# ahsg1 – Alpha-2-HS-glycoprotein 1, Salmo salar

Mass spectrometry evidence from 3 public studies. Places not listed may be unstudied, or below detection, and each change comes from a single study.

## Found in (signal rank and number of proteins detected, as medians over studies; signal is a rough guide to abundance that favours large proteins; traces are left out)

blood plasma: rank 44 of 370 (1 study)
blood serum: rank 54 of 440 (1 study)
skin mucus: rank 360 of 860 (1 study)